**Hydrophobic metabolites in raw yellow peach (Prunus persica) fruit**

Yellow peaches from grocery stores were washed, pitted, cut up, freeze-dried and ground to powder. Non-polar metabolites were profiled by reversed-phase liquid chromatography–mass spectrometry in positive ion mode.

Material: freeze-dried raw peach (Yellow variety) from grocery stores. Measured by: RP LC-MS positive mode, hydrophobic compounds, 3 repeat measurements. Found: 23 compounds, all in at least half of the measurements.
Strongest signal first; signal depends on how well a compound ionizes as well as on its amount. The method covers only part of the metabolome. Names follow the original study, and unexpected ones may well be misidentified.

| Rank | Compound |
| --- | --- |
| 1 | alpha-Tocopherol |
| 2 | Oleanolic acid |
| 3 | MGDG 18:2_18:2 (tentative) |
| 4 | MGDG 18:2/18:3 (tentative) |
| 5 | beta-Sitosterol |
| 6 | PA 16:0_18:2 (tentative) |
| 7 | PA 18:2_18:2 (tentative) |
| 8 | DGDG 16:0/18:2 (tentative) |
| 9 | Phytosphingosine |
| 10 | PG 16:0_18:2 |
| 11 | DGDG 18:2_18:2 (tentative) |
| 12 | PA 16:0_18:3 (tentative) |
| 13 | DGDG 18:2/18:3 (tentative) |
| 14 | MGDG 16:0_18:2 (tentative) |
| 15 | PG 16:0_18:1 |
| 16 | PA 18:2_18:3 (tentative) |
| 17 | Dehydrophytosphingosine (tentative) |
| 18 | Stigmasterol |
| 19 | PA 18:1_18:2 (tentative) |
| 20 | Stigmastadienone |
| 21 | beta-Cryptoxanthin |
| 22 | Campesterol |
| 23 | Sphinganine |

Alpha-tocopherol and oleanolic acid, a triterpene acid common in the waxy skin of stone fruit, lead the list. They are followed by galactolipids and phosphatidic acids. The orange carotenoid beta-cryptoxanthin is also detected, which fits yellow-fleshed peach.